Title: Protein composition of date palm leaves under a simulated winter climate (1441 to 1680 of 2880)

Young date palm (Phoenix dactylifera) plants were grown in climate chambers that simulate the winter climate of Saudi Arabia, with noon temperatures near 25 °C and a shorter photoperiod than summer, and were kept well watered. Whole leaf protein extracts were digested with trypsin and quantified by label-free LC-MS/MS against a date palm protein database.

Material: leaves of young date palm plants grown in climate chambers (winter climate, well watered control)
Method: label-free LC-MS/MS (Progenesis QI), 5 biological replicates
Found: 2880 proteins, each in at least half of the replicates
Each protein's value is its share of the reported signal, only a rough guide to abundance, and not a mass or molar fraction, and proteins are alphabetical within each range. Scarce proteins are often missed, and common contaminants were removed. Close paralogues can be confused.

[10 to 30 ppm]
XP_008775149.1 (uncharacterized protein LOC103695563 isoform X1); XP_008775315.1 (aldehyde dehydrogenase family 2 member C4-like); XP_008775338.1 (FT-interacting protein 1-like); XP_008775392.1 (photosynthetic NDH subunit of subcomplex B 5, chloroplastic); XP_008775663.1 (glycerol-3-phosphate dehydrogenase SDP6, mitochondrial); XP_008775873.1 (T-complex protein 1 subunit delta-like); XP_008775948.1 (probable inactive purple acid phosphatase 29); XP_008776063.1 (chorismate mutase 2-like); XP_008776088.2 (peptidyl-prolyl cis-trans isomerase FKBP42 isoform X2); XP_008776321.1 (glycine--tRNA ligase, mitochondrial 1-like); XP_008776460.1 (40S ribosomal protein S15a-like); XP_008776659.1 (dehydrodolichyl diphosphate synthase 2-like); XP_008776738.1 (acidic endochitinase-like).
XP_008776934.1 (40S ribosomal protein S18-like); XP_008777420.1 (14-3-3-like protein D); XP_008777423.1 (nicotinamidase 2-like); XP_008777439.1 (shikimate O-hydroxycinnamoyltransferase-like); XP_008777457.1 (pyruvate dehydrogenase E1 component subunit alpha-3, chloroplastic); XP_008777737.2 (uncharacterized protein LOC103697608, partial); XP_008777764.1 (uncharacterized protein LOC103697636); XP_008777769.1 (serine/threonine-protein kinase STN7, chloroplastic); XP_008777792.1 (DEAD-box ATP-dependent RNA helicase 3, chloroplastic-like); XP_008777800.1 (COP9 signalosome complex subunit 4); XP_008778119.1 (serine carboxypeptidase-like 18, partial); XP_008778137.1 (cyclase-associated protein 1-like); XP_008778150.1 (uncharacterized hydrolase YugF-like).
XP_008778170.1 (pyruvate kinase, cytosolic isozyme); XP_008778574.1 (geranylgeranyl pyrophosphate synthase 7, chloroplastic-like); XP_008778670.1 (ATP-dependent Clp protease ATP-binding subunit ClpA homolog CD4B, chloroplastic-like); XP_008778822.1 (glutathione S-transferase U17-like); XP_008779126.2 (UPF0481 protein At3g47200-like); XP_008779392.1 (DNA-directed RNA polymerases II, IV and V subunit 8B-like isoform X1); XP_008780621.1 (uncharacterized protein LOC103700457); XP_008780681.1 (40S ribosomal protein S9-2); XP_008780700.1 (furostanol glycoside 26-O-beta-glucosidase-like, partial); XP_008780900.1 (subtilisin-like protease SBT1.7); XP_008780933.1 (lysine--tRNA ligase-like isoform X1); XP_008781198.1 (uncharacterized protein LOC103701039); XP_008781278.1 (small nuclear ribonucleoprotein SmD3b).
XP_008781359.1 (1,4-alpha-glucan-branching enzyme, chloroplastic/amyloplastic-like); XP_008781631.1 (dihydrolipoyllysine-residue acetyltransferase component 5 of pyruvate dehydrogenase complex, chloroplastic-like); XP_008781811.1 (uncharacterized protein LOC103701487); XP_008782300.1 (60S ribosomal protein L26-1-like); XP_008782463.1 (1-deoxy-D-xylulose 5-phosphate reductoisomerase, chloroplastic-like); XP_008782702.1 (hydroxyacylglutathione hydrolase cytoplasmic); XP_008782961.1 (3-oxoacyl-[acyl-carrier-protein] synthase II, chloroplastic-like isoform X1); XP_008783072.1 (protein FLX-like 2 isoform X1); XP_008783132.1 (triose phosphate/phosphate translocator, chloroplastic isoform X1); XP_008783174.1 (probable transmembrane GTPase FZO-like, chloroplastic isoform X1); XP_008783188.1 (exportin-2 isoform X1); XP_008783401.1 (bifunctional aspartate aminotransferase and glutamate/aspartate-prephenate aminotransferase-like); XP_008783467.1 (coatomer subunit gamma-2).
XP_008783561.1 (probable cinnamyl alcohol dehydrogenase 1); XP_008784346.1 (3-oxoacyl-[acyl-carrier-protein] synthase I, chloroplastic-like); XP_008784384.1 (aspartic proteinase oryzasin-1-like); XP_008784474.1 (photosystem I chlorophyll a/b-binding protein 6, chloroplastic); XP_008784741.1 (serine/threonine-protein phosphatase PP1 isozyme 3); XP_008784785.1 (F-box protein At2g02240-like); XP_008785019.1 (flavonol 4'-sulfotransferase-like); XP_008785254.1 (phenylalanine ammonia-lyase-like); XP_008785285.1 (aquaporin PIP2-4); XP_008785406.1 (eukaryotic translation initiation factor 3 subunit F); XP_008785825.1 (fructose-1,6-bisphosphatase, cytosolic-like); XP_008786131.1 (dolichyl-diphosphooligosaccharide--protein glycosyltransferase 48 kDa subunit); XP_008786197.1 (expansin-like B1).
XP_008786202.1 (polyadenylate-binding protein 2-like isoform X1); XP_008786206.1 (mitochondrial pyruvate carrier 4-like); XP_008786398.1 (FRIGIDA-like protein 4a); XP_008786516.1 (LOW QUALITY PROTEIN: methylthioribose-1-phosphate isomerase); XP_008786550.2 (serine carboxypeptidase-like 42); XP_008787238.1 (malate dehydrogenase, glyoxysomal-like); XP_008787473.1 (short-chain dehydrogenase TIC 32, chloroplastic-like); XP_008788110.1 (V-type proton ATPase subunit E-like isoform X2); XP_008788174.1 (probable aspartyl aminopeptidase); XP_008788234.1 (uncharacterized protein LOC103706051); XP_008788716.1 (protein TRIGALACTOSYLDIACYLGLYCEROL 4, chloroplastic); XP_008788881.1 (pyrophosphate--fructose 6-phosphate 1-phosphotransferase subunit beta-like); XP_008789138.1 (uncharacterized protein LOC103706711).
XP_008789457.1 (DEAD-box ATP-dependent RNA helicase 38); XP_008789485.1 (monothiol glutaredoxin-S10); XP_008789550.1 (cell division cycle protein 48 homolog); XP_008789809.1 (ADP,ATP carrier protein 1, mitochondrial-like); XP_008790017.1 (ras-related protein RIC2); XP_008790478.1 (pto-interacting protein 1-like); XP_008790587.1 (hydroxyacylglutathione hydrolase 2, mitochondrial-like); XP_008790633.1 (uncharacterized protein LOC103707776); XP_008790911.1 (phospho-2-dehydro-3-deoxyheptonate aldolase 1, chloroplastic-like); XP_008790977.1 (stem-specific protein TSJT1); XP_008791145.1 (chaperone protein dnaJ 10-like); XP_008791288.1 (proteasome subunit beta type-1-like); XP_008791358.1 (probable pyridoxal 5'-phosphate synthase subunit PDX2).
XP_008791792.1 (probable diaminopimelate decarboxylase, chloroplastic); XP_008791823.1 (probable V-type proton ATPase subunit H isoform X1); XP_008791986.1 (probable serine/threonine-protein kinase At4g35230); XP_008792313.1 (gamma-glutamyl hydrolase 2-like); XP_008792350.1 (BURP domain-containing protein 3); XP_008792377.1 (allene oxide cyclase 4, chloroplastic-like); XP_008792565.1 (adenine phosphoribosyltransferase 1-like); XP_008792581.1 (phenylalanine--tRNA ligase, chloroplastic/mitochondrial); XP_008792622.1 (thioredoxin-like protein HCF164, chloroplastic); XP_008792987.1 (glutamate--cysteine ligase, chloroplastic-like isoform X1); XP_008793233.1 (eukaryotic initiation factor 4A-15-like); XP_008793255.1 (GDSL esterase/lipase APG); XP_008793282.1 (uncharacterized protein LOC103709615).
XP_008793517.1 (HD domain-containing protein 2 isoform X1); XP_008793606.1 (basic transcription factor 3-like isoform X1); XP_008793828.1 (ankyrin repeat domain-containing protein EMB506, chloroplastic); XP_008793942.1 (actin-2-like); XP_008794152.1 (citrate synthase, glyoxysomal-like); XP_008794154.1 (uncharacterized protein LOC103710269 isoform X1); XP_008794197.1 (glutathione S-transferase T1); XP_008794325.1 (26S protease regulatory subunit 6A homolog); XP_008794364.1 (heat shock 70 kDa protein-like); XP_008794571.1 (dynamin-related protein 3A-like); XP_008795225.1 (carboxyvinyl-carboxyphosphonate phosphorylmutase, chloroplastic-like); XP_008795383.1 (dihydrodipicolinate reductase-like protein CRR1, chloroplastic isoform X1); XP_008795452.1 (WD-40 repeat-containing protein MSI4-like).
XP_008795465.1 (far upstream element-binding protein 2-like); XP_008795755.1 (polygalacturonase inhibitor-like); XP_008795857.1 (signal peptidase complex subunit 3B-like); XP_008796374.1 (60S ribosomal protein L23); XP_008796392.1 (60S ribosomal protein L21-1); XP_008796415.1 (uncharacterized protein sll0005); XP_008796425.1 (phototropin-2); XP_008796645.1 (thioredoxin H2-2); XP_008796758.1 (cysteine synthase); XP_008796770.1 (uncharacterized protein YwkD); XP_008796835.1 (3-hydroxyisobutyryl-CoA hydrolase-like protein 2, mitochondrial); XP_008796927.1 (chaperone protein ClpB3, mitochondrial); XP_008797033.1 (probable prefoldin subunit 5).
XP_008797136.1 (protein COFACTOR ASSEMBLY OF COMPLEX C SUBUNIT B CCB1, chloroplastic); XP_008797264.1 (photosystem I chlorophyll a/b-binding protein 5, chloroplastic); XP_008797299.1 (nucleoside diphosphate kinase 2, chloroplastic-like); XP_008797319.1 (mitochondrial phosphate carrier protein 3, mitochondrial-like); XP_008797325.1 (uncharacterized protein LOC103712553); XP_008797442.1 (universal stress protein PHOS32 isoform X1); XP_008797502.1 (uncharacterized protein LOC103712692); XP_008797545.1 (putative glucose-6-phosphate 1-epimerase isoform X1); XP_008797745.1 (heterogeneous nuclear ribonucleoprotein 1); XP_008797763.1 (uncharacterized protein LOC103712855); XP_008797866.1 (ubiquitin carboxyl-terminal hydrolase 6 isoform X1); XP_008797955.1 (zeaxanthin 7,8(7',8')-cleavage dioxygenase, chromoplastic); XP_008798031.1 (LOW QUALITY PROTEIN: alanine--tRNA ligase, chloroplastic/mitochondrial-like).
XP_008798121.1 (myosin-3-like isoform X1); XP_008798995.1 (uncharacterized protein LOC103713753); XP_008799612.1 (pentatricopeptide repeat-containing protein At3g49240-like); XP_008799837.1 (protein LURP-one-related 15-like); XP_008800045.1 (translin); XP_008800114.1 (LOW QUALITY PROTEIN: S-norcoclaurine synthase 2-like); XP_008800479.1 (proteasome subunit alpha type-5); XP_008800549.1 (histidine--tRNA ligase, chloroplastic/mitochondrial-like isoform X1); XP_008800650.1 (outer envelope pore protein 16-3, chloroplastic/mitochondrial); XP_008800989.1 (30S ribosomal protein S1, chloroplastic); XP_008801070.1 (outer envelope pore protein 37, chloroplastic); XP_008801145.1 (protein CURVATURE THYLAKOID 1A, chloroplastic-like); XP_008801228.1 (6,7-dimethyl-8-ribityllumazine synthase, chloroplastic).
XP_008801406.1 (60S acidic ribosomal protein P3-like); XP_008801596.1 (protein TOC75-3, chloroplastic-like); XP_008801600.1 (ferric reduction oxidase 7, chloroplastic-like); XP_008801741.1 (serine carboxypeptidase-like 33 isoform X1); XP_008802032.1 (peptidyl-prolyl cis-trans isomerase CYP28, chloroplastic); XP_008802347.1 (clathrin light chain 2-like); XP_008802626.1 (ATP-dependent zinc metalloprotease FTSH 6, chloroplastic-like); XP_008802629.1 (coatomer subunit epsilon-1-like); XP_008802639.1 (magnesium-chelatase subunit ChlH, chloroplastic); XP_008802645.2 (mannosylglycoprotein endo-beta-mannosidase isoform X1); XP_008802826.1 (ER membrane protein complex subunit 1); XP_008803290.1 (copper chaperone for superoxide dismutase, chloroplastic); XP_008803685.1 (serine hydroxymethyltransferase 4).
XP_008803716.1 (uncharacterized protein LOC103717197 isoform X1); XP_008803913.1 (TPR repeat-containing thioredoxin TDX isoform X2); XP_008804059.1 (UBP1-associated protein 2A-like); XP_008804309.1 (calcium-dependent protein kinase-like); XP_008804511.1 (40S ribosomal protein S3a); XP_008804619.1 (chaperone protein ClpB1-like); XP_008804745.1 (3-ketoacyl-CoA thiolase 2, peroxisomal); XP_008805509.1 (aspartyl protease family protein At5g10770-like); XP_008805558.1 (2-C-methyl-D-erythritol 2,4-cyclodiphosphate synthase, chloroplastic-like); XP_008805562.1 (CAAX prenyl protease 1 homolog); XP_008805889.1 (tuliposide A-converting enzyme 2, chloroplastic-like); XP_008805911.1 (dicarboxylate transporter 2.1, chloroplastic); XP_008806202.1 (riboflavin synthase).
XP_008806245.1 (proteasome subunit beta type-5-like); XP_008806394.1 (uncharacterized protein LOC103719096); XP_008806840.1 (phosphomannomutase); XP_008806959.1 (26S proteasome regulatory subunit RPN13-like isoform X1); XP_008807170.1 (splicing factor 3B subunit 1); XP_008807656.1 (probable L-ascorbate peroxidase 6, chloroplastic); XP_008807874.1 (LOW QUALITY PROTEIN: vacuolar protein sorting-associated protein 35B-like); XP_008807965.1 (multiprotein-bridging factor 1b); XP_008808013.1 (V-type proton ATPase subunit B 2-like); XP_008808051.1 (HVA22-like protein a); XP_008808310.1 (macro domain-containing protein VPA0103-like); XP_008808316.1 (alpha-galactosidase 3); XP_008808499.1 (3'(2'),5'-bisphosphate nucleotidase-like).
XP_008808663.1 (beta-D-xylosidase 1-like); XP_008808741.1 (protein NRT1/ PTR FAMILY 6.3-like); XP_008808781.1 (L-galactono-1,4-lactone dehydrogenase 2, mitochondrial); XP_008808992.1 (aspartate aminotransferase-like); XP_008809016.1 (protein SLOW GREEN 1, chloroplastic); XP_008809034.1 (monocopper oxidase-like protein SKU5); XP_008809164.1 (reticulon-like protein B4); XP_008809220.1 (ruBisCO large subunit-binding protein subunit beta, chloroplastic); XP_008809358.1 (probable glutathione S-transferase parA); XP_008809644.1 (40S ribosomal protein S8); XP_008810257.1 (uncharacterized oxidoreductase At4g09670-like); XP_008810352.1 (glutathione transferase GST 23-like); XP_008810963.2 (sulfite reductase [ferredoxin], chloroplastic-like).
XP_008810982.1 (protein CHUP1, chloroplastic); XP_008811018.1 (glucose-6-phosphate isomerase 1, chloroplastic); XP_008811120.1 (4-hydroxyphenylpyruvate dioxygenase); XP_008811276.1 (acetyl-CoA acetyltransferase, cytosolic 1-like); XP_008811396.1 (mitochondrial import inner membrane translocase subunit Tim13-like); XP_008811753.1 (glucan endo-1,3-beta-glucosidase-like); XP_008811841.1 (LOW QUALITY PROTEIN: DExH-box ATP-dependent RNA helicase DExH12-like); XP_008811865.1 (peptide deformylase 1A, chloroplastic); XP_008812273.1 (60S ribosomal protein L22-2-like); XP_008812295.1 (ras-related protein Rab7); XP_008812457.1 (sorbitol dehydrogenase-like); XP_008812583.1 (histone H1-like); XP_008812833.1 (probable cinnamyl alcohol dehydrogenase 1).
XP_008813000.1 (zeta-carotene desaturase, chloroplastic/chromoplastic isoform X1); XP_008813148.1 (protein CHLORORESPIRATORY REDUCTION 6, chloroplastic); XP_008813480.1 (3-oxoacyl-[acyl-carrier-protein] reductase FabG-like); XP_008813507.1 (photosystem I reaction center subunit XI, chloroplastic); XP_017695855.1 (30 kDa ribonucleoprotein, chloroplastic isoform X1); XP_017695886.1 (enhancer of mRNA-decapping protein 4-like); XP_017696154.1 (LOW QUALITY PROTEIN: fasciclin-like arabinogalactan protein 7); XP_017696823.1 (LOW QUALITY PROTEIN: glutathione S-transferase F11); XP_017697752.1 (protein FLX-like 3); XP_017697766.1 (flavin-containing monooxygenase FMO GS-OX-like 4 isoform X1); XP_017698136.1 (heat shock protein 90-5, chloroplastic-like isoform X1); XP_017698182.1 (acetylornithine aminotransferase, mitochondrial); XP_017698274.1 (ubiquitin carboxyl-terminal hydrolase 12-like).
XP_017698574.1 (protein PPLZ12-like); XP_017699089.1 (6-phosphofructo-2-kinase/fructose-2,6-bisphosphatase); XP_017700223.1 (probable UDP-arabinopyranose mutase 2); XP_017702386.1 (flowering locus K homology domain-like); YP_003540932.1 (ycf3 protein (chloroplast)); YP_003540940.1 (acetyl-CoA carboxylase carboxyl transferase beta (chloroplast)).